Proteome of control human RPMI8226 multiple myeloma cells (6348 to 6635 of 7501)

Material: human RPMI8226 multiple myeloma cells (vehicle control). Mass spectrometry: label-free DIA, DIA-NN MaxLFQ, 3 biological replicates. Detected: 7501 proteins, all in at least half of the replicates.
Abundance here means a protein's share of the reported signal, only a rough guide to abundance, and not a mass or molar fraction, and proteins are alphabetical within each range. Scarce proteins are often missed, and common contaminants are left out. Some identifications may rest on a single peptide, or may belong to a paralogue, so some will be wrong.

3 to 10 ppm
{"Symbol": "ABHD5", "Protein": "1-acylglycerol-3-phosphate O-acyltransferase ABHD5"}
{"Symbol": "ABITRAM", "Protein": "Protein Abitram"}
{"Symbol": "ABL1", "Protein": "Tyrosine-protein kinase ABL1"}
{"Symbol": "ACY3", "Protein": "N-acyl-aromatic-L-amino acid amidohydrolase (carboxylate-forming)"}
{"Symbol": "ADAT2", "Protein": "tRNA-specific adenosine deaminase 2"}
{"Symbol": "ADNP2", "Protein": "Activity-dependent neuroprotector homeobox protein 2"}
{"Symbol": "AGA", "Protein": "N(4)-(beta-N-acetylglucosaminyl)-L-asparaginase"}
{"Symbol": "AHCYL2", "Protein": "Adenosylhomocysteinase 3"}
{"Symbol": "AIF1L", "Protein": "Allograft inflammatory factor 1-like"}
{"Symbol": "AKAP11", "Protein": "A-kinase anchor protein 11"}
{"Symbol": "AKR7A3", "Protein": "Aldo-keto reductase family 7 member A3"}
{"Symbol": "ALKBH8", "Protein": "tRNA (carboxymethyluridine(34)-5-O)-methyltransferase ALKBH8"}
{"Symbol": "ANKIB1", "Protein": "Ankyrin repeat and IBR domain-containing protein 1"}
{"Symbol": "ANKMY2", "Protein": "Ankyrin repeat and MYND domain-containing protein 2"}
{"Symbol": "AP3M2", "Protein": "AP-3 complex subunit mu-2"}
{"Symbol": "AP5S1", "Protein": "AP-5 complex subunit sigma-1"}
{"Symbol": "APAF1", "Protein": "Apoptotic protease-activating factor 1"}
{"Symbol": "APBA3", "Protein": "Amyloid-beta A4 precursor protein-binding family A member 3"}
{"Symbol": "ARHGAP27", "Protein": "Rho GTPase-activating protein 27"}
{"Symbol": "ARL5B", "Protein": "ADP-ribosylation factor-like protein 5B"}
{"Symbol": "ARL6", "Protein": "ADP-ribosylation factor-like protein 6"}
{"Symbol": "ARL6IP1", "Protein": "ADP-ribosylation factor-like protein 6-interacting protein 1"}
{"Symbol": "ARX", "Protein": "Homeobox protein ARX"}
{"Symbol": "ASXL2", "Protein": "Putative Polycomb group protein ASXL2"}
{"Symbol": "ATAD2B", "Protein": "ATPase family AAA domain-containing protein 2B"}
{"Symbol": "ATF6", "Protein": "Cyclic AMP-dependent transcription factor ATF-6 alpha"}
{"Symbol": "ATF7", "Protein": "Cyclic AMP-dependent transcription factor ATF-7"}
{"Symbol": "ATF7IP", "Protein": "Activating transcription factor 7-interacting protein 1"}
{"Symbol": "ATP9B", "Protein": "Probable phospholipid-transporting ATPase IIB"}
{"Symbol": "ATXN1", "Protein": "Ataxin-1"}
{"Symbol": "ATXN7", "Protein": "Ataxin-7"}
{"Symbol": "B3GALT6", "Protein": "Beta-1,3-galactosyltransferase 6"}
{"Symbol": "BCL9", "Protein": "B-cell CLL/lymphoma 9 protein"}
{"Symbol": "BLTP2", "Protein": "Bridge-like lipid transfer protein family member 2"}
{"Symbol": "BMI1", "Protein": "Polycomb complex protein BMI-1"}
{"Symbol": "C19orf12", "Protein": "Protein C19orf12"}
{"Symbol": "C1orf21", "Protein": "Uncharacterized protein C1orf21"}
{"Symbol": "C2CD2L", "Protein": "Phospholipid transfer protein C2CD2L"}
{"Symbol": "C5orf24", "Protein": "UPF0461 protein C5orf24"}
{"Symbol": "C6orf47", "Protein": "Uncharacterized protein C6orf47"}
{"Symbol": "C6orf89", "Protein": "Bombesin receptor-activated protein C6orf89"}
{"Symbol": "CABIN1", "Protein": "Calcineurin-binding protein cabin-1"}
{"Symbol": "CCDC102A", "Protein": "Coiled-coil domain-containing protein 102A"}
{"Symbol": "CCDC117", "Protein": "Coiled-coil domain-containing protein 117"}
{"Symbol": "CCDC88C", "Protein": "Protein Daple"}
{"Symbol": "CCNT2", "Protein": "Cyclin-T2"}
{"Symbol": "CCNY", "Protein": "Cyclin-Y"}
{"Symbol": "CDC25C", "Protein": "M-phase inducer phosphatase 3"}
{"Symbol": "CDC37L1", "Protein": "Hsp90 co-chaperone Cdc37-like 1"}
{"Symbol": "CDC42SE2", "Protein": "CDC42 small effector protein 2"}
{"Symbol": "CENPQ", "Protein": "Centromere protein Q"}
{"Symbol": "CENPS", "Protein": "Centromere protein S"}
{"Symbol": "CEP76", "Protein": "Centrosomal protein of 76 kDa"}
{"Symbol": "CEP78", "Protein": "Centrosomal protein of 78 kDa"}
{"Symbol": "CEP83", "Protein": "Centrosomal protein of 83 kDa"}
{"Symbol": "CHST7", "Protein": "Carbohydrate sulfotransferase 7"}
{"Symbol": "CLSPN", "Protein": "Claspin"}
{"Symbol": "CMIP", "Protein": "C-Maf-inducing protein"}
{"Symbol": "CNTRL", "Protein": "Centriolin"}
{"Symbol": "COL9A3", "Protein": "Collagen alpha-3(IX) chain"}
{"Symbol": "COX16", "Protein": "Cytochrome c oxidase assembly protein COX16 homolog, mitochondrial"}
{"Symbol": "CPO", "Protein": "Carboxypeptidase O"}
{"Symbol": "CUEDC2", "Protein": "CUE domain-containing protein 2"}
{"Symbol": "CYB561", "Protein": "Transmembrane ascorbate-dependent reductase CYB561"}
{"Symbol": "DDX11L8", "Protein": "Putative ATP-dependent DNA helicase DDX11-like protein 8"}
{"Symbol": "DEPDC1B", "Protein": "DEP domain-containing protein 1B"}
{"Symbol": "DESI2", "Protein": "Deubiquitinase DESI2"}
{"Symbol": "DNAJC25", "Protein": "DnaJ homolog subfamily C member 25"}
{"Symbol": "DNMBP", "Protein": "Dynamin-binding protein"}
{"Symbol": "DNMT3A", "Protein": "DNA (cytosine-5)-methyltransferase 3A"}
{"Symbol": "DOLK", "Protein": "Dolichol kinase"}
{"Symbol": "DONSON", "Protein": "Protein downstream neighbor of Son"}
{"Symbol": "EDA2R", "Protein": "Tumor necrosis factor receptor superfamily member 27"}
{"Symbol": "EEF1AKMT2", "Protein": "EEF1A lysine methyltransferase 2"}
{"Symbol": "EFCAB14", "Protein": "EF-hand calcium-binding domain-containing protein 14"}
{"Symbol": "EIF1B", "Protein": "Eukaryotic translation initiation factor 1b"}
{"Symbol": "ERCC5", "Protein": "DNA excision repair protein ERCC-5"}
{"Symbol": "ETV3", "Protein": "ETS translocation variant 3"}
{"Symbol": "EXO1", "Protein": "Exonuclease 1"}
{"Symbol": "FAM193A", "Protein": "Protein FAM193A"}
{"Symbol": "FAM210A", "Protein": "Protein FAM210A"}
{"Symbol": "FAM210B", "Protein": "Protein FAM210B, mitochondrial"}
{"Symbol": "FANCG", "Protein": "Fanconi anemia group G protein"}
{"Symbol": "FBXL19", "Protein": "F-box/LRR-repeat protein 19"}
{"Symbol": "FBXO21", "Protein": "F-box only protein 21"}
{"Symbol": "FBXO42", "Protein": "F-box only protein 42"}
{"Symbol": "FCGBP", "Protein": "IgGFc-binding protein"}
{"Symbol": "FDX2", "Protein": "Ferredoxin-2, mitochondrial"}
{"Symbol": "FHIP1B", "Protein": "FHF complex subunit HOOK-interacting protein 1B"}
{"Symbol": "FIG4", "Protein": "Polyphosphoinositide phosphatase"}
{"Symbol": "FKTN", "Protein": "Ribitol-5-phosphate transferase FKTN"}
{"Symbol": "FOXRED2", "Protein": "FAD-dependent oxidoreductase domain-containing protein 2"}
{"Symbol": "GALNS", "Protein": "N-acetylgalactosamine-6-sulfatase"}
{"Symbol": "GALNT4", "Protein": "Polypeptide N-acetylgalactosaminyltransferase 4"}
{"Symbol": "GDPGP1", "Protein": "GDP-D-glucose phosphorylase 1"}
{"Symbol": "GEMIN7", "Protein": "Gem-associated protein 7"}
{"Symbol": "GFOD2", "Protein": "Glucose-fructose oxidoreductase domain-containing protein 2"}
{"Symbol": "GID4", "Protein": "Glucose-induced degradation protein 4 homolog"}
{"Symbol": "GIGYF1", "Protein": "GRB10-interacting GYF protein 1"}
{"Symbol": "GIPC2", "Protein": "PDZ domain-containing protein GIPC2"}
{"Symbol": "GORASP1", "Protein": "Golgi reassembly-stacking protein 1"}
{"Symbol": "GPNMB", "Protein": "Transmembrane glycoprotein NMB"}
{"Symbol": "GPRIN1", "Protein": "G protein-regulated inducer of neurite outgrowth 1"}
{"Symbol": "GPS2", "Protein": "G protein pathway suppressor 2"}
{"Symbol": "GRAP", "Protein": "GRB2-related adapter protein"}
{"Symbol": "GSTCD", "Protein": "Glutathione S-transferase C-terminal domain-containing protein"}
{"Symbol": "GZF1", "Protein": "GDNF-inducible zinc finger protein 1"}
{"Symbol": "HABP2", "Protein": "Factor VII-activating protease"}
{"Symbol": "HAUS2", "Protein": "HAUS augmin-like complex subunit 2"}
{"Symbol": "HELZ", "Protein": "Probable helicase with zinc finger domain"}
{"Symbol": "HEXIM2", "Protein": "Protein HEXIM2"}
{"Symbol": "HIGD1A", "Protein": "HIG1 domain family member 1A, mitochondrial"}
{"Symbol": "HLA-F", "Protein": "HLA class I histocompatibility antigen, alpha chain F"}
{"Symbol": "HSP90AA2P", "Protein": "Heat shock protein HSP 90-alpha A2"}
{"Symbol": "IDNK", "Protein": "Probable gluconokinase"}
{"Symbol": "IFIT1", "Protein": "Antiviral innate immune response effector IFIT1"}
{"Symbol": "INO80C", "Protein": "INO80 complex subunit C"}
{"Symbol": "INO80D", "Protein": "INO80 complex subunit D"}
{"Symbol": "INTS15", "Protein": "Integrator complex subunit 15"}
{"Symbol": "INTS6L", "Protein": "Integrator complex subunit 6-like"}
{"Symbol": "IRF1", "Protein": "Interferon regulatory factor 1"}
{"Symbol": "ITGB1BP1", "Protein": "Integrin beta-1-binding protein 1"}
{"Symbol": "ITM2B", "Protein": "Integral membrane protein 2B"}
{"Symbol": "ITPKB", "Protein": "Inositol-trisphosphate 3-kinase B"}
{"Symbol": "ITPRIP", "Protein": "Inositol 1,4,5-trisphosphate receptor-interacting protein"}
{"Symbol": "JADE1", "Protein": "Protein Jade-1"}
{"Symbol": "JARID2", "Protein": "Protein Jumonji"}
{"Symbol": "JMJD1C", "Protein": "Probable JmjC domain-containing histone demethylation protein 2C"}
{"Symbol": "JOSD2", "Protein": "Josephin-2"}
{"Symbol": "KANK2", "Protein": "KN motif and ankyrin repeat domain-containing protein 2"}
{"Symbol": "KAT2A", "Protein": "Histone acetyltransferase KAT2A"}
{"Symbol": "KBTBD2", "Protein": "Kelch repeat and BTB domain-containing protein 2"}
{"Symbol": "KLF13", "Protein": "Krueppel-like factor 13"}
{"Symbol": "KLHDC2", "Protein": "Kelch domain-containing protein 2"}
{"Symbol": "KLHL12", "Protein": "Kelch-like protein 12"}
{"Symbol": "KMT5B", "Protein": "Histone-lysine N-methyltransferase KMT5B"}
{"Symbol": "KRT87P/KRT86/KRT83/…", "Protein": "Putative keratin-87 protein"}
{"Symbol": "LIG4", "Protein": "DNA ligase 4"}
{"Symbol": "LIMD2", "Protein": "LIM domain-containing protein 2"}
{"Symbol": "LIMK1", "Protein": "LIM domain kinase 1"}
{"Symbol": "LIX1L", "Protein": "LIX1-like protein"}
{"Symbol": "LPP", "Protein": "Lipoma-preferred partner"}
{"Symbol": "LRRK1", "Protein": "Leucine-rich repeat serine/threonine-protein kinase 1"}
{"Symbol": "MAD2L1BP", "Protein": "MAD2L1-binding protein"}
{"Symbol": "MANBA", "Protein": "Beta-mannosidase"}
{"Symbol": "MAP7", "Protein": "Ensconsin"}
{"Symbol": "MAPDA", "Protein": "N6-Methyl-AMP deaminase"}
{"Symbol": "MAZ", "Protein": "Myc-associated zinc finger protein"}
{"Symbol": "MB21D2", "Protein": "Nucleotidyltransferase MB21D2"}
{"Symbol": "MBOAT1", "Protein": "Membrane-bound glycerophospholipid O-acyltransferase 1"}
{"Symbol": "MCM10", "Protein": "Protein MCM10 homolog"}
{"Symbol": "MELK", "Protein": "Maternal embryonic leucine zipper kinase"}
{"Symbol": "METTL17", "Protein": "Ribosome assembly protein METTL17, mitochondrial"}
{"Symbol": "METTL21A", "Protein": "Protein N-lysine methyltransferase METTL21A"}
{"Symbol": "MICALL1", "Protein": "MICAL-like protein 1"}
{"Symbol": "MICU2", "Protein": "Calcium uptake protein 2, mitochondrial"}
{"Symbol": "MILR1", "Protein": "Allergin-1"}
{"Symbol": "MMACHC", "Protein": "Cyanocobalamin reductase / alkylcobalamin dealkylase"}
{"Symbol": "MOB2", "Protein": "MOB kinase activator 2"}
{"Symbol": "MOGAT2", "Protein": "2-acylglycerol O-acyltransferase 2"}
{"Symbol": "MRPL30", "Protein": "Large ribosomal subunit protein uL30m"}
{"Symbol": "MTRF1", "Protein": "Peptide chain release factor 1, mitochondrial"}
{"Symbol": "MYH10", "Protein": "Myosin-10"}
{"Symbol": "NAA40", "Protein": "N-alpha-acetyltransferase 40"}
{"Symbol": "NAPB", "Protein": "Beta-soluble NSF attachment protein"}
{"Symbol": "NBR1", "Protein": "Next to BRCA1 gene 1 protein"}
{"Symbol": "NDUFC1", "Protein": "NADH dehydrogenase [ubiquinone] 1 subunit C1, mitochondrial"}
{"Symbol": "NFIL3", "Protein": "Nuclear factor interleukin-3-regulated protein"}
{"Symbol": "NUMBL", "Protein": "Numb-like protein"}
{"Symbol": "NUS1", "Protein": "Dehydrodolichyl diphosphate synthase complex subunit NUS1"}
{"Symbol": "ODF2", "Protein": "Outer dense fiber protein 2"}
{"Symbol": "OGFOD2", "Protein": "2-oxoglutarate and iron-dependent oxygenase domain-containing protein 2"}
{"Symbol": "OMA1", "Protein": "Metalloendopeptidase OMA1, mitochondrial"}
{"Symbol": "OR6N2", "Protein": "Olfactory receptor 6N2"}
{"Symbol": "PDE4D", "Protein": "3',5'-cyclic-AMP phosphodiesterase 4D"}
{"Symbol": "PDE5A", "Protein": "cGMP-specific 3',5'-cyclic phosphodiesterase"}
{"Symbol": "PDP1", "Protein": "[Pyruvate dehydrogenase [acetyl-transferring]]-phosphatase 1, mitochondrial"}
{"Symbol": "PDSS1", "Protein": "All trans-polyprenyl-diphosphate synthase PDSS1"}
{"Symbol": "PGS1", "Protein": "CDP-diacylglycerol--glycerol-3-phosphate 3-phosphatidyltransferase, mitochondrial"}
{"Symbol": "PHAF1", "Protein": "Phagosome assembly factor 1"}
{"Symbol": "PIGB", "Protein": "GPI alpha-1,2-mannosyltransferase 3"}
{"Symbol": "PIGH", "Protein": "Phosphatidylinositol N-acetylglucosaminyltransferase subunit H"}
{"Symbol": "PIMREG", "Protein": "Protein PIMREG"}
{"Symbol": "PIP5K1C", "Protein": "Phosphatidylinositol 4-phosphate 5-kinase type-1 gamma"}
{"Symbol": "PISD", "Protein": "Phosphatidylserine decarboxylase proenzyme, mitochondrial"}
{"Symbol": "PLA2G12A", "Protein": "Group XIIA secretory phospholipase A2"}
{"Symbol": "PLCB2", "Protein": "1-phosphatidylinositol 4,5-bisphosphate phosphodiesterase beta-2"}
{"Symbol": "PLCL1", "Protein": "Inactive phospholipase C-like protein 1"}
{"Symbol": "PLEKHO1", "Protein": "Pleckstrin homology domain-containing family O member 1"}
{"Symbol": "PLXNA2", "Protein": "Plexin-A2"}
{"Symbol": "PLXNC1", "Protein": "Plexin-C1"}
{"Symbol": "PMM1", "Protein": "Phosphomannomutase 1"}
{"Symbol": "PNPLA2", "Protein": "Patatin-like phospholipase domain-containing protein 2"}
{"Symbol": "PPP1R35", "Protein": "Protein phosphatase 1 regulatory subunit 35"}
{"Symbol": "PPP2R2D", "Protein": "Serine/threonine-protein phosphatase 2A 55 kDa regulatory subunit B delta isoform"}
{"Symbol": "PRDM1", "Protein": "PR domain zinc finger protein 1"}
{"Symbol": "PRKAB2", "Protein": "5'-AMP-activated protein kinase subunit beta-2"}
{"Symbol": "PRKCZ", "Protein": "Protein kinase C zeta type"}
{"Symbol": "PRR15", "Protein": "Proline-rich protein 15"}
{"Symbol": "PTDSS2", "Protein": "Phosphatidylserine synthase 2"}
{"Symbol": "PTPMT1", "Protein": "Phosphatidylglycerophosphatase and protein-tyrosine phosphatase 1"}
{"Symbol": "PUS10", "Protein": "tRNA pseudouridine synthase Pus10"}
{"Symbol": "PUSL1", "Protein": "tRNA pseudouridine synthase-like 1"}
{"Symbol": "PVR", "Protein": "Poliovirus receptor"}
{"Symbol": "PWWP3A", "Protein": "PWWP domain-containing DNA repair factor 3A"}
{"Symbol": "RAB39A", "Protein": "Ras-related protein Rab-39A"}
{"Symbol": "RAPH1", "Protein": "Ras-associated and pleckstrin homology domains-containing protein 1"}
{"Symbol": "RBP3", "Protein": "Retinol-binding protein 3"}
{"Symbol": "REEP3", "Protein": "Receptor expression-enhancing protein 3"}
{"Symbol": "RGPD1/RGPD2", "Protein": "RANBP2-like and GRIP domain-containing protein 1"}
{"Symbol": "RIMS3", "Protein": "Regulating synaptic membrane exocytosis protein 3"}
{"Symbol": "RIPOR1", "Protein": "Rho family-interacting cell polarization regulator 1"}
{"Symbol": "RNF10", "Protein": "E3 ubiquitin-protein ligase RNF10"}
{"Symbol": "RNF168", "Protein": "E3 ubiquitin-protein ligase RNF168"}
{"Symbol": "RNF170", "Protein": "E3 ubiquitin-protein ligase RNF170"}
{"Symbol": "RNF220", "Protein": "E3 ubiquitin-protein ligase RNF220"}
{"Symbol": "RPUSD1", "Protein": "RNA pseudouridylate synthase domain-containing protein 1"}
{"Symbol": "SAMD4B", "Protein": "Protein Smaug homolog 2"}
{"Symbol": "SECISBP2", "Protein": "Selenocysteine insertion sequence-binding protein 2"}
{"Symbol": "SEMA4D", "Protein": "Semaphorin-4D"}
{"Symbol": "SENP6", "Protein": "Sentrin-specific protease 6"}
{"Symbol": "SERGEF", "Protein": "Secretion-regulating guanine nucleotide exchange factor"}
{"Symbol": "SESN1", "Protein": "Sestrin-1"}
{"Symbol": "SETMAR", "Protein": "Histone-lysine N-methyltransferase SETMAR"}
{"Symbol": "SGO1", "Protein": "Shugoshin 1"}
{"Symbol": "SH3BP5", "Protein": "SH3 domain-binding protein 5"}
{"Symbol": "SHFL", "Protein": "Shiftless antiviral inhibitor of ribosomal frameshifting protein"}
{"Symbol": "SIPA1L1", "Protein": "Signal-induced proliferation-associated 1-like protein 1"}
{"Symbol": "SLC35C2", "Protein": "Solute carrier family 35 member C2"}
{"Symbol": "SMARCAL1", "Protein": "SWI/SNF-related matrix-associated actin-dependent regulator of chromatin subfamily A-like protein 1"}
{"Symbol": "SMIM26", "Protein": "Small integral membrane protein 26"}
{"Symbol": "SNRNP35", "Protein": "U11/U12 small nuclear ribonucleoprotein 35 kDa protein"}
{"Symbol": "SNX14", "Protein": "Sorting nexin-14"}
{"Symbol": "SP140L", "Protein": "Nuclear body protein SP140-like protein"}
{"Symbol": "SP2", "Protein": "Transcription factor Sp2"}
{"Symbol": "SPATA2", "Protein": "Spermatogenesis-associated protein 2"}
{"Symbol": "SPINDOC", "Protein": "Spindlin interactor and repressor of chromatin-binding protein"}
{"Symbol": "ST6GALNAC4", "Protein": "Alpha-N-acetyl-neuraminyl-2,3-beta-galactosyl-1,3-N-acetyl-galactosaminide alpha-2,6-sialyltransferase"}
{"Symbol": "STAMBPL1", "Protein": "AMSH-like protease"}
{"Symbol": "STARD3", "Protein": "StAR-related lipid transfer protein 3"}
{"Symbol": "STK17A", "Protein": "Serine/threonine-protein kinase 17A"}
{"Symbol": "STK38L", "Protein": "Serine/threonine-protein kinase 38-like"}
{"Symbol": "SUV39H2", "Protein": "Histone-lysine N-methyltransferase SUV39H2"}
{"Symbol": "TAB2", "Protein": "TGF-beta-activated kinase 1 and MAP3K7-binding protein 2"}
{"Symbol": "TAF3", "Protein": "Transcription initiation factor TFIID subunit 3"}
{"Symbol": "TASP1", "Protein": "Threonine aspartase 1"}
{"Symbol": "TBC1D22B", "Protein": "TBC1 domain family member 22B"}
{"Symbol": "TBC1D2B", "Protein": "TBC1 domain family member 2B"}
{"Symbol": "TBC1D7", "Protein": "TBC1 domain family member 7"}
{"Symbol": "TBCEL", "Protein": "Tubulin-specific chaperone cofactor E-like protein"}
{"Symbol": "TEP1", "Protein": "Telomerase protein component 1"}
{"Symbol": "THEM4", "Protein": "Acyl-coenzyme A thioesterase THEM4"}
{"Symbol": "TMC4", "Protein": "Voltage-gated chloride channel TMC4"}
{"Symbol": "TMEM102", "Protein": "Transmembrane protein 102"}
{"Symbol": "TMEM143", "Protein": "Transmembrane protein 143"}
{"Symbol": "TMEM53", "Protein": "Transmembrane protein 53"}
{"Symbol": "TMLHE", "Protein": "Trimethyllysine dioxygenase, mitochondrial"}
{"Symbol": "TNK2", "Protein": "Activated CDC42 kinase 1"}
{"Symbol": "TOP3B", "Protein": "DNA topoisomerase 3-beta-1"}
{"Symbol": "TPCN1", "Protein": "Two pore channel protein 1"}
{"Symbol": "TRANK1", "Protein": "TPR and ankyrin repeat-containing protein 1"}
{"Symbol": "TRIM11", "Protein": "E3 ubiquitin-protein ligase TRIM11"}
{"Symbol": "TRIM32", "Protein": "E3 ubiquitin-protein ligase TRIM32"}
{"Symbol": "TRIM36", "Protein": "E3 ubiquitin-protein ligase TRIM36"}
{"Symbol": "TRIOBP", "Protein": "TRIO and F-actin-binding protein"}
{"Symbol": "TRMT13", "Protein": "tRNA:m(4)X modification enzyme TRM13 homolog"}
{"Symbol": "TRPM7", "Protein": "Transient receptor potential cation channel subfamily M member 7"}
{"Symbol": "TTC17", "Protein": "Tetratricopeptide repeat protein 17"}
{"Symbol": "UBAP1", "Protein": "Ubiquitin-associated protein 1"}
{"Symbol": "UCK1", "Protein": "Uridine-cytidine kinase 1"}
{"Symbol": "VTI1A", "Protein": "Vesicle transport through interaction with t-SNAREs homolog 1A"}
{"Symbol": "WHR1", "Protein": "Winged helix repair factor 1"}
{"Symbol": "WIPI1", "Protein": "WD repeat domain phosphoinositide-interacting protein 1"}
{"Symbol": "WRAP73", "Protein": "WD repeat-containing protein WRAP73"}
{"Symbol": "YJU2B", "Protein": "Probable splicing factor YJU2B"}
{"Symbol": "ZDHHC6", "Protein": "Palmitoyltransferase ZDHHC6"}
{"Symbol": "ZFAND2B", "Protein": "AN1-type zinc finger protein 2B"}
{"Symbol": "ZFAND3", "Protein": "AN1-type zinc finger protein 3"}
{"Symbol": "ZFYVE26", "Protein": "Zinc finger FYVE domain-containing protein 26"}
{"Symbol": "ZMIZ1", "Protein": "Zinc finger MIZ domain-containing protein 1"}
{"Symbol": "ZNF106", "Protein": "Zinc finger protein 106"}
{"Symbol": "ZNF184", "Protein": "Zinc finger protein 184"}
{"Symbol": "ZNF324B", "Protein": "Zinc finger protein 324B"}
{"Symbol": "ZNF397", "Protein": "Zinc finger protein 397"}
{"Symbol": "ZNF597", "Protein": "Zinc finger protein 597"}
{"Symbol": "ZNF639", "Protein": "Zinc finger protein 639"}
{"Symbol": "ZNF646", "Protein": "Zinc finger protein 646"}
{"Symbol": "ZYX", "Protein": "Zyxin"}